Ank2 Ankyrin-2, Mus musculus [Q8C8R3] (entries 1 to 151 of 302)

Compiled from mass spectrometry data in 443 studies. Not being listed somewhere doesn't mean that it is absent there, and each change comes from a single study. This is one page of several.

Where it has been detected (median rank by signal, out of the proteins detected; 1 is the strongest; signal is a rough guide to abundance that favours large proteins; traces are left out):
- ventral tegmental area	no. 53 of 3200 (1 study)
- lens fiber cells	no. 45 of 2300 (1 study)
- prefrontal cortex	no. 74 of 5600 (4 studies, 15 to 240)
- mixed forebrain culture	no. 58 of 3300 (1 study)
- medial prefrontal cortex	no. 57 of 2400 (1 study)
- thalamus	no. 98 of 5200 (2 studies, 14 to 180)
- cultured hippocampal neurons	no. 99 of 4400 (1 study)
- cortico-hippocampal neurons	no. 94 of 3800 (1 study)
- forebrain	no. 110 of 4700 (2 studies, 83 to 130)
- hippocampal slice culture	no. 70 of 1800 (1 study)
- lens	no. 100 of 3100 (2 studies, 79 to 130)
- cerebral cortex	no. 130 of 4400 (16 studies, middle half 60 to 350)
- Purkinje cells	no. 120 of 2600 (1 study)
- hippocampus	no. 150 of 4100 (47 studies, middle half 58 to 400)
- spinal cord neural stem cells	no. 180 of 5400 (1 study)
- motor cortex	no. 110 of 2100 (1 study)
- striatum	no. 180 of 4700 (11 studies, middle half 100 to 220)
- brain	no. 180 of 4400 (47 studies, middle half 54 to 410)
- cortical neurons (Mus musculus with West Nile virus)	no. 200 of 4800 (1 study)
- corpus callosum	no. 230 of 5100 (2 studies, 120 to 340)
- suprachiasmatic nucleus	no. 150 of 1500 (1 study)
- cortical neurons	no. 280 of 4900 (9 studies, middle half 160 to 790)
- medial forebrain bundle	no. 160 of 1500 (1 study)
- neural stem cells	no. 260 of 4000 (3 studies, 130 to 3100)
- ventral mesencephalon	no. 160 of 1500 (1 study)
- dentate gyrus	no. 270 of 3800 (2 studies, 200 to 340)
- caudate putamen	no. 180 of 1500 (1 study)
- frontal cortex	no. 320 of 4200 (3 studies, 240 to 950)
- cerebellum	no. 280 of 3400 (13 studies, middle half 150 to 390)
- nucleus accumbens	no. 210 of 1700 (4 studies, 97 to 300)
- hypothalamus	no. 320 of 3900 (9 studies, middle half 240 to 420)
- primary neurons	no. 420 of 5000 (2 studies, 250 to 580)
- retina	no. 330 of 3100 (15 studies, middle half 180 to 760)
- hippocampal neurons	no. 510 of 7300 (2 studies, 210 to 800)
- midbrain	no. 440 of 5100 (1 study)
- neural retina	no. 500 of 6200 (2 studies, 250 to 750)
- embryo head	no. 570 of 7400 (1 study)
- spinal cord	no. 420 of 3300 (6 studies, 230 to 520)
- spinal cord stem cell cultures	no. 530 of 4900 (1 study)
- brainstem	no. 560 of 5000 (2 studies, 490 to 630)
- cortical astrocytes	no. 500 of 3900 (2 studies, 490 to 510)
- hippocampal CA pyramidal cell layer	no. 540 of 3800 (1 study)
- forearm bone	no. 710 of 6400 (1 study)
- cortical cultures	no. 600 of 4200 (1 study)
- reticulocytes	no. 430 of 2000 (1 study)
- astrocytes	no. 800 of 6800 (2 studies, 770 to 840)
- cortex	no. 500 of 2500 (5 studies, 22 to 2700)
- circle of Willis	no. 660 of 4000 (1 study)
- B16-F10 cells	no. 960 of 7400 (1 study)
- cortical cultures (Mus musculus with Human alphaherpesvirus 1)	no. 730 of 4100 (1 study)
- NSC-34 cells	no. 920 of 6300 (1 study)
- subcutaneous adipose tissue	no. 1100 of 8700 (1 study)
- dentate gyrus granule cell layer	no. 730 of 3700 (1 study)
- diaphragm	no. 930 of 6100 (1 study)
- hippocampal graft (Homo sapiens with Mus musculus)	no. 1100 of 7600 (1 study)
- heart	no. 730 of 3400 (33 studies, middle half 450 to 1200)
- cardiomyocytes	no. 540 of 1800 (3 studies, 330 to 790)
- cancer-associated fibroblasts	no. 960 of 5500 (1 study)
- Hepa 1-6 cells	no. 1200 of 7800 (1 study)
- heart left ventricle	no. 790 of 2900 (7 studies, 180 to 1700)
- dorsal root ganglion	no. 1300 of 7900 (3 studies, 170 to 1900)
- left ventricle	no. 1000 of 4700 (6 studies, 320 to 2200)
- right atrium	no. 1200 of 5500 (2 studies, 1000 to 1400)
- left atrium	no. 1200 of 5300 (2 studies, 970 to 1400)
- ileum	no. 670 of 1600 (1 study)
- sciatic nerve	no. 1200 of 5500 (4 studies, 350 to 1500)
- cerebral microvessels	no. 830 of 2300 (1 study)
- fetal liver HSPCs	no. 1000 of 3300 (1 study)
- right ventricle	no. 1300 of 4800 (4 studies, 860 to 2100)
- soleus muscle	no. 1300 of 4800 (5 studies, 820 to 2200)
- tendon	no. 1100 of 3000 (2 studies, 240 to 1900)
- cortical GFP-negative cells	no. 1200 of 3900 (2 studies, 1100 to 1400)
- intestinal smooth muscle	no. 660 of 960 (1 study)
- heart infarct border zone	no. 1100 of 2900 (1 study)
- thoracic aorta	no. 1900 of 7900 (1 study)
- visceral adipose tissue	no. 1800 of 6300 (2 studies, 1200 to 2300)
- retinal progenitor cells	no. 1600 of 4700 (1 study)
- forebrain excitatory neurons	no. 1600 of 4700 (1 study)
- neural progenitor cells	no. 1100 of 2400 (1 study)
- IMG microglial cells	no. 2200 of 8300 (1 study)
- fibroblasts	no. 2100 of 7900 (1 study)
- muscle-tendon junction	no. 1400 of 3400 (1 study)
- Neuro-2a cells	no. 2000 of 6900 (3 studies, 1800 to 3700)
- neuroblastoma tumor	no. 2200 of 8200 (2 studies, 2100 to 2400)
- podocytes	no. 2100 of 7400 (1 study)
- brown adipose tissue	no. 1600 of 4300 (7 studies, 610 to 2500)
- pancreatic islets	no. 2100 of 7200 (4 studies, 1400 to 2600)
- embryonic cerebral cortex	no. 2000 of 6200 (2 studies, 1900 to 2100)
- sublingual gland	no. 1600 of 3900 (1 study)
- aortic root	no. 1300 of 2400 (1 study)
- neocortex	no. 1900 of 5100 (1 study)
- B16 cells	no. 2000 of 5600 (1 study)
- blood progenitor cells	no. 2400 of 8300 (1 study)
- olfactory bulb	no. 1700 of 3600 (3 studies, 250 to 1800)
- brain endothelial cells	no. 2400 of 7200 (1 study)
- aorta	no. 1900 of 4400 (3 studies, 1100 to 2700)
- N9 microglia	no. 2300 of 6300 (1 study)
- muscle	no. 1700 of 3500 (1 study)
- quadriceps muscle	no. 1900 of 4200 (2 studies, 1300 to 2500)
- mammary tumor cells	no. 1500 of 2700 (1 study)
- inhibitory forebrain neurons	no. 1800 of 3800 (1 study)
- E0771 cells	no. 2300 of 6000 (1 study)
- epididymal white adipose tissue	no. 2300 of 5500 (2 studies, 2200 to 2400)
- intestine	no. 2700 of 7600 (3 studies, 2400 to 4700)
- skeletal muscle	no. 1900 of 3700 (9 studies, middle half 1300 to 2300)
- pericytes	no. 2200 of 5000 (1 study)
- MIN6 cells	no. 2300 of 5600 (2 studies, 1000 to 3600)
- skin	no. 2300 of 5400 (2 studies, 1100 to 3600)
- ML-1 cells	no. 2700 of 7000 (1 study)
- gastrocnemius muscle	no. 2100 of 4100 (3 studies, 1700 to 2500)
- large intestine	no. 2800 of 7300 (1 study)
- embryonic fibroblasts	no. 2600 of 6600 (6 studies, 1200 to 4300)
- ovary	no. 2700 of 6900 (2 studies, 2500 to 2900)
- testis	no. 2800 of 7200 (5 studies, 1700 to 3800)
- colon (Mus musculus with Citrobacter rodentium)	no. 2300 of 4700 (1 study)
- small intestine	no. 2600 of 6000 (2 studies, 1900 to 3300)
- submandibular gland	no. 2100 of 3900 (1 study)
- lung tumor	no. 2500 of 5000 (2 studies, 2400 to 2600)
- stomach	no. 3100 of 7700 (3 studies, 2600 to 3500)
- liver	no. 2700 of 5700 (10 studies, middle half 1800 to 2900)
- femur	no. 2900 of 6200 (1 study)
- microglia	no. 3200 of 6700 (4 studies, 2600 to 3700)
- spleen	no. 3500 of 7500 (3 studies, 3300 to 4000)
- cardiac outflow tract	no. 3200 of 6200 (1 study)
- kidney	no. 3100 of 5900 (13 studies, middle half 2100 to 3600)
- back skin	no. 2500 of 3600 (1 study)
- nucleus pulposus	no. 2700 of 4300 (1 study)
- bone marrow	no. 2800 of 4400 (2 studies, 1200 to 4300)
- lung	no. 3800 of 8400 (5 studies, 1700 to 5400)
- spinal cord macrophages	no. 3800 of 8400 (1 study)
- colon	no. 3800 of 8200 (4 studies, 1200 to 5100)
- NIH-3T3 cells	no. 3300 of 5700 (3 studies, 1700 to 4500)
- adipose tissue	no. 3600 of 6500 (1 study)
- lung adenocarcinoma cells	no. 3300 of 5500 (1 study)
- round spermatids	no. 3500 of 6100 (2 studies, 2600 to 4400)
- subcutaneous white adipose tissue	no. 3500 of 5900 (2 studies, 3000 to 4000)
- gonadal adipose tissue	no. 3700 of 6400 (1 study)
- pancreatic epithelial cells	no. 3600 of 5400 (1 study)
- BV-2 cells	no. 3900 of 6100 (2 studies, 3600 to 4200)
- embryonic stem cells	no. 4200 of 7000 (4 studies, 3800 to 4400)
- BMA3.1A7 cells	no. 3700 of 5500 (1 study)
- head	no. 3800 of 5800 (1 study)
- embryo	no. 3900 of 5700 (1 study)
- tenocytes	no. 4200 of 6200 (1 study)
- kidney tubules	no. 4400 of 6600 (1 study)
- spermatogonia	no. 4800 of 7300 (1 study)
- posterior presomitic mesoderm	no. 5000 of 7800 (1 study)
- anterior presomitic mesoderm	no. 5200 of 7800 (1 study)
- glomeruli	no. 6300 of 9700 (1 study)

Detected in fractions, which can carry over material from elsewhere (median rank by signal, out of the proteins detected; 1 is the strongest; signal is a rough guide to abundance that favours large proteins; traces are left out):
- cerebral cortex, synaptic membranes	no. 9 of 1100 (1 study)
- hippocampus, FACS-sorted mossy fiber synaptosomes	no. 14 of 2400 (1 study)